CPSF7 (Cleavage and polyadenylation specificity factor subunit 7) in Homo sapiens (entries 1 to 225 of 901)

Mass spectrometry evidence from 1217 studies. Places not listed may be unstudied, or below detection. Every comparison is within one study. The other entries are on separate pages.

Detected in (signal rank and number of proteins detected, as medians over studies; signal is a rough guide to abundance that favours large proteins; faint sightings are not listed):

- H1975 cells | rank 160 of 3000 (1 study)
- CHME3 cells | rank 190 of 3800 (1 study)
- mammary xenograft tumor (Homo sapiens with Mus musculus) | rank 370 of 8100 (1 study)
- hematopoietic stem cells | rank 270 of 3500 (1 study)
- Flp-In T-REx 293 cells | rank 490 of 8300 (1 study)
- imBMEP-A cells | rank 330 of 3500 (1 study)
- NCI-H660 cells | rank 540 of 9500 (1 study)
- H460 cells | rank 450 of 4800 (2 studies, 65 to 840)
- medulloblastoma tumor | rank 610 of 8300 (1 study)
- VM-Cub-1 cells | rank 340 of 2400 (1 study)
- CHP-212 cells | rank 300 of 1900 (1 study)
- TIG-3 cells | rank 610 of 6700 (1 study)
- SEM cells | rank 690 of 8100 (1 study)
- SW1463 cells | rank 730 of 8600 (1 study)
- neural stem cells | rank 740 of 8400 (2 studies, 630 to 850)
- NBL-S cells | rank 520 of 3900 (1 study)
- Merkel cell carcinoma xenograft tumor (Homo sapiens with Mus musculus) | rank 880 of 11000 (1 study)
- 1BR3-hTERT cells | rank 740 of 7400 (1 study)
- KG-1a cells | rank 670 of 6000 (1 study)
- SCC-25 cells | rank 500 of 3300 (1 study)
- skin tumor | rank 730 of 6500 (1 study)
- D283 Med cells | rank 890 of 9600 (1 study)
- LN-18 cells | rank 440 of 2300 (1 study)
- medulloblastoma | rank 820 of 7700 (2 studies, 590 to 1000)
- lung adenocarcinoma cells | rank 820 of 7100 (2 studies, 420 to 1200)
- HSC-6 cells | rank 550 of 3200 (1 study)
- anterior lens capsule | rank 730 of 5500 (1 study)
- NLF cells | rank 590 of 3600 (1 study)
- LX-2 cells | rank 850 of 7300 (2 studies, 550 to 1200)
- THP-1 cells (Homo sapiens with Mycobacterium marinum) | rank 560 of 3100 (1 study)
- LP-1 cells | rank 920 of 8100 (1 study)
- articular chondrocytes | rank 870 of 7200 (1 study)
- CaOV3 cells | rank 730 of 5000 (1 study)
- B-ALL cells | rank 440 of 1800 (1 study)
- SNU-C5 cells (Homo sapiens with Escherichia coli) | rank 980 of 9100 (1 study)
- NB1 cells | rank 950 of 8300 (2 studies, 780 to 1100)
- PSN1 cells | rank 1000 of 8900 (1 study)
- SNU-C5 cells | rank 950 of 8000 (1 study)
- SK-N-BE(2) cells | rank 880 of 6600 (2 studies, 660 to 1100)
- KM12C cells | rank 900 of 6800 (1 study)
- JeKo-1 cells | rank 810 of 5500 (1 study)
- Mast97 cells | rank 1000 of 8700 (1 study)
- HEK293 Flp-In cells | rank 1000 of 8400 (1 study)
- telencephalic organoids | rank 850 of 5900 (1 study)
- TT cells | rank 1000 of 8100 (1 study)
- neural progenitor cells | rank 850 of 5700 (5 studies, 630 to 910)
- neurons | rank 850 of 5800 (1 study)
- MAST109 cells | rank 1100 of 8700 (1 study)
- HLE-B3 cells | rank 770 of 4600 (1 study)
- QBI-293 cells | rank 960 of 7000 (1 study)
- NIH:OVCAR-3 cells | rank 810 of 4900 (1 study)
- HEK293T cells (Homo sapiens with Severe acute respiratory syndrome coronavirus 2) | rank 850 of 5200 (1 study)
- OPM-2 cells | rank 1100 of 8100 (1 study)
- patient-derived tumoroids | rank 970 of 6600 (1 study)
- mobilized peripheral blood CD34+ cells | rank 1100 of 8300 (1 study)
- double-positive cells | rank 940 of 5800 (1 study)
- H441 cells | rank 1100 of 7600 (3 studies, 920 to 1300)
- BT-474 cells | rank 950 of 5800 (4 studies, 400 to 1400)
- H9 embryonic stem cells | rank 840 of 4600 (1 study)
- IGROV1 cells | rank 900 of 5200 (1 study)
- SW480 and SW620 cells | rank 770 of 3700 (1 study)
- HD-MB03 cells | rank 830 of 4300 (2 studies, 740 to 930)
- U1 cells (Homo sapiens with Human immunodeficiency virus 1) | rank 1000 of 6400 (1 study)
- spleen | rank 720 of 3200 (1 study)
- JHOC-5 cells | rank 1100 of 6900 (2 studies, 960 to 1200)
- OV231 cells | rank 1100 of 7200 (1 study)
- iPSC-derived neural cells | rank 1200 of 8300 (1 study)
- KBM-7 cells | rank 1100 of 7500 (1 study)
- A549 cells (Homo sapiens with Human adenovirus C serotype 5) | rank 970 of 5600 (1 study)
- iPSC-derived dopaminergic neurons | rank 1200 of 8800 (1 study)
- MOLT-4 cells | rank 970 of 5600 (2 studies, 870 to 1100)
- 1411H cells | rank 590 of 2100 (1 study)
- NCI-H23 cells | rank 960 of 5400 (2 studies, 710 to 1200)
- SW620 cells | rank 920 of 5000 (6 studies, 720 to 1200)
- Calu-3 cells | rank 1100 of 7400 (2 studies, 850 to 1400)
- KM12SM cells | rank 1100 of 6700 (1 study)
- Kasumi-1 cells | rank 880 of 4500 (3 studies, 760 to 1300)
- SW480 cells | rank 1100 of 6500 (9 studies, middle half 1000 to 1300)
- Huh7 cells | rank 1100 of 7000 (12 studies, middle half 860 to 1600)
- VCaP cells | rank 1100 of 6300 (2 studies, 800 to 1300)
- hESC-derived organoids | rank 1100 of 7200 (1 study)
- ventricular zone | rank 680 of 2600 (1 study)
- OVCAR-3 cells | rank 1300 of 8700 (2 studies, 1000 to 1500)
- SCC13 cells | rank 890 of 4400 (1 study)
- AC16 cells | rank 1100 of 6500 (2 studies, 980 to 1200)
- KCNR cells | rank 1300 of 8700 (1 study)
- dentate gyrus | rank 960 of 4900 (1 study)
- low-grade serous ovarian cancer cells | rank 800 of 3400 (1 study)
- leukemic stem/progenitor cells | rank 1200 of 7800 (1 study)
- patient-derived glioblastoma cells | rank 890 of 4100 (1 study)
- SNU-387 cells | rank 1100 of 6300 (2 studies, 400 to 1800)
- chronic lymphocytic leukemia cells | rank 860 of 3800 (3 studies, 830 to 960)
- LPS141 cells | rank 1100 of 6600 (1 study)
- RMG-1 cells | rank 710 of 2500 (1 study)
- KURAMOCHI cells | rank 1000 of 5100 (1 study)
- MV4-11 cells | rank 1100 of 6300 (6 studies, 740 to 1400)
- SK-MEL-147 cells | rank 1300 of 8000 (1 study)
- NALM-6 cells | rank 1300 of 8100 (1 study)
- prostate cancer cells | rank 1300 of 8400 (2 studies, 1200 to 1400)
- MFM223 and MDA-MB-231 cells | rank 1200 of 6900 (1 study)
- HMC3 cells | rank 1300 of 8100 (2 studies, 1000 to 1600)
- JJN-3 cells | rank 1300 of 8400 (1 study)
- iPSC-derived neuronal cells | rank 1300 of 7600 (1 study)
- HEK293A cells | rank 960 of 4400 (1 study)
- 293T cells (Homo sapiens with Severe acute respiratory syndrome coronavirus 2) | rank 1300 of 7600 (1 study)
- OVSAHO cells | rank 1000 of 5000 (1 study)
- EGI-1 cells | rank 1100 of 5800 (1 study)
- iPSC-derived cardiomyocyte differentiation culture | rank 970 of 4400 (1 study)
- BLM cells | rank 1300 of 7700 (1 study)
- OV81.2 cells | rank 1300 of 7200 (1 study)
- K562 cells | rank 1200 of 5900 (23 studies, middle half 890 to 1400)
- AML cells | rank 1100 of 5800 (4 studies, 670 to 1600)
- SK-N-BE(2) cells (Homo sapiens with Human alphaherpesvirus 3) | rank 1100 of 5600 (1 study)
- SH-SY5Y cells | rank 1300 of 7100 (15 studies, middle half 910 to 1500)
- cultured cancer cells | rank 1400 of 8300 (1 study)
- trophectoderm-like cells | rank 1400 of 8600 (1 study)
- HUVEC-CS cells | rank 1200 of 5900 (1 study)
- Flp-In 293 cells | rank 1300 of 7700 (1 study)
- A2780 cells | rank 1200 of 6100 (4 studies, 680 to 1600)
- iPSC-derived cardiac cells | rank 1200 of 6800 (1 study)
- cancer cell lines | rank 1300 of 6900 (2 studies, 620 to 1900)
- OECM-1 cells | rank 1200 of 6700 (1 study)
- KYSE-270 cells | rank 1400 of 8300 (1 study)
- HAP1 cells | rank 1300 of 7000 (12 studies, middle half 1100 to 1300)
- embryonic stem cells | rank 1300 of 7100 (6 studies, 890 to 2900)
- SU.86.86 cells | rank 1400 of 7900 (1 study)
- astrocytes (Homo sapiens with Human immunodeficiency virus 1 with Severe acute respiratory syndrome coronavirus 2) | rank 1100 of 5600 (1 study)
- iPSC-derived retinal pigment epithelium | rank 1300 of 7600 (1 study)
- breast cell lines | rank 740 of 2300 (1 study)
- induced pluripotent stem cells | rank 1300 of 7000 (20 studies, middle half 1100 to 1400)
- peripheral blood leukemia cells | rank 1200 of 5600 (3 studies, 900 to 1200)
- A549 cells (Homo sapiens with Influenza A virus) | rank 1300 of 7100 (4 studies, 1100 to 2300)
- HEK293T cells (Homo sapiens with Human immunodeficiency virus 1) | rank 440 of 800 (1 study)
- SKOV3-IP1 cells | rank 1200 of 6300 (1 study)
- EA.hy926 cells | rank 1400 of 7900 (2 studies, 1200 to 1500)
- cortical plate | rank 790 of 2600 (1 study)
- iPSC-derived midbrain progenitor cells | rank 1300 of 6700 (1 study)
- CD34+ bone marrow cells | rank 1000 of 4100 (1 study)
- lymphoma cell lines | rank 1500 of 9100 (1 study)
- fibroblasts (Homo sapiens with Human betaherpesvirus 5) | rank 1300 of 6900 (1 study)
- RD cells (Homo sapiens with Enterovirus A71) | rank 800 of 2600 (1 study)
- lentoid bodies | rank 1500 of 8700 (1 study)
- RS4;11 cells | rank 1200 of 5800 (1 study)
- induced neurons | rank 1200 of 5900 (5 studies, 990 to 1800)
- pluripotent stem cell-derived neurons | rank 1000 of 4100 (1 study)
- Caco-2 cells (Homo sapiens with Severe acute respiratory syndrome coronavirus 2) | rank 1100 of 5100 (4 studies, 870 to 1400)
- dermal microvascular endothelial cells | rank 1300 of 6700 (2 studies, 86 to 2500)
- peripheral blood AML blasts | rank 1200 of 5500 (1 study)
- cortical neurons | rank 740 of 2200 (1 study)
- HFFF2 cells (Homo sapiens with Human betaherpesvirus 5) | rank 1300 of 6800 (1 study)
- OE33 cells | rank 1100 of 4600 (2 studies)
- THP-1 macrophages (Homo sapiens with Vaccinia virus) | rank 1400 of 7200 (1 study)
- HBLAK cells | rank 800 of 2400 (1 study)
- DU145 cells | rank 1300 of 6200 (2 studies, 490 to 2100)
- A673 cells | rank 1200 of 5900 (2 studies, 1100 to 1400)
- HMy2.C1R cells | rank 1400 of 7700 (1 study)
- ES-2 cells | rank 1100 of 4800 (1 study)
- H1792 cells | rank 880 of 2900 (1 study)
- retinal pigment epithelium | rank 1400 of 7100 (1 study)
- SK-MEL-2 cells | rank 1300 of 6600 (1 study)
- CD8+ CAR-T cells | rank 1300 of 6400 (1 study)
- A1847 cells | rank 1100 of 4400 (1 study)
- HEK293T cells | rank 1200 of 5100 (48 studies, middle half 790 to 1600)
- RD cells | rank 1500 of 7700 (2 studies, 1400 to 1600)
- SKM-1 cells | rank 1300 of 6000 (1 study)
- cerebral organoids | rank 1200 of 5400 (9 studies, middle half 930 to 1500)
- HEK293T cells (Homo sapiens with Human immunodeficiency virus 2) | rank 480 of 820 (1 study)
- naive T cells | rank 1200 of 5400 (1 study)
- gastric cancer cell lines | rank 1400 of 7500 (1 study)
- 1321N1 cells | rank 1700 of 11000 (1 study)
- LS180 cells | rank 1800 of 11000 (1 study)
- Huh7 cells (Homo sapiens with Severe acute respiratory syndrome coronavirus 2) | rank 1300 of 5900 (2 studies, 880 to 1700)
- liver sinusoidal endothelial cells | rank 1400 of 6800 (1 study)
- SUM159PT cells | rank 1300 of 5600 (5 studies, 510 to 1900)
- embryoid bodies | rank 1400 of 7200 (1 study)
- CD34+ hematopoietic stem/progenitor cells | rank 1400 of 7000 (1 study)
- HEK293 cells | rank 1300 of 5900 (49 studies, middle half 980 to 1600)
- mesangial cells | rank 1400 of 6800 (1 study)
- Caco-2 cells | rank 1200 of 5200 (5 studies, 910 to 1700)
- HL-60 cells | rank 1100 of 4600 (6 studies, 570 to 2500)
- kidney organoids | rank 1100 of 3800 (2 studies, 750 to 1400)
- Burkitt lymphoma tumor | rank 1200 of 4900 (1 study)
- KG-1 cells | rank 1300 of 6000 (1 study)
- HEL cells | rank 1300 of 5500 (1 study)
- pancreas | rank 1300 of 5400 (4 studies, 800 to 1900)
- EBC-1 cells | rank 1200 of 5000 (2 studies, 1000 to 1400)
- olfactory neuroepithelial cells | rank 930 of 2900 (1 study)
- SK-OV-3 cells | rank 1100 of 4400 (4 studies, 870 to 1400)
- prostate cancer organoids | rank 1500 of 7100 (1 study)
- MDA-MB-468 cells | rank 1400 of 6200 (4 studies, 1100 to 1400)
- T2 cells | rank 1200 of 4700 (1 study)
- astrocytes (Homo sapiens with Severe acute respiratory syndrome coronavirus 2) | rank 1300 of 5600 (1 study)
- Jurkat cells | rank 1300 of 5600 (19 studies, middle half 1100 to 1500)
- A431 cells | rank 1400 of 6200 (4 studies, 410 to 2300)
- epidermis | rank 890 of 2600 (1 study)
- N/TERT-1 keratinocytes | rank 1400 of 6900 (1 study)
- KM12 cells | rank 1300 of 5500 (2 studies, 700 to 1900)
- MM.1S cells | rank 1300 of 5600 (8 studies, middle half 1100 to 1700)
- OCI-AML2 cells | rank 1300 of 5200 (2 studies, 1000 to 1500)
- tumor pericytes | rank 1300 of 5600 (1 study)
- midbrain organoids | rank 1200 of 4400 (2 studies, 1000 to 1300)
- NB4 cells | rank 1200 of 4900 (2 studies, 1200 to 1300)
- A549-ACE2 cells (Homo sapiens with Severe acute respiratory syndrome coronavirus 2) | rank 1300 of 5700 (3 studies, 1200 to 2000)
- metastatic pancreatic ductal adenocarcinoma tumor | rank 1500 of 7000 (1 study)
- MDA-MB-435 cells | rank 790 of 2000 (1 study)
- ERα-CALUX cells | rank 1200 of 4700 (1 study)
- EOL-1 cells | rank 1400 of 5900 (1 study)
- pericytes | rank 1400 of 6500 (1 study)
- LS1034 cells | rank 1600 of 7900 (1 study)
- 22Rv1 cells | rank 1300 of 5100 (9 studies, middle half 1000 to 1500)
- HT-29 cells | rank 1500 of 7100 (6 studies, 1200 to 2000)
- iPSC-derived astrocytes (Homo sapiens with JC polyomavirus) | rank 1600 of 7600 (1 study)
- MelJuSo cells | rank 1300 of 5000 (2 studies, 1100 to 1500)
- iPSC-derived podocytes | rank 1000 of 3400 (1 study)
- DKFZ-BT40 cells | rank 1300 of 5600 (1 study)
- proximal tubular epithelial cells | rank 1400 of 6400 (1 study)
- SK-N-SH cells (Homo sapiens with Severe acute respiratory syndrome coronavirus 2) | rank 1200 of 4600 (1 study)
- IMR-90 cells | rank 1600 of 7500 (1 study)
- 293T cells | rank 1300 of 5400 (2 studies)
- OCI cells | rank 970 of 2900 (1 study)
- U2OS cells | rank 1300 of 4800 (20 studies, middle half 1100 to 1400)
- T-REx-293 cells | rank 1500 of 7100 (2 studies, 1300 to 1700)
- granulosa cells | rank 1300 of 5200 (2 studies, 840 to 1800)
- low-grade serous ovarian carcinoma cell lines | rank 1300 of 5500 (1 study)
- A549 cells | rank 1400 of 6200 (29 studies, middle half 1300 to 1600)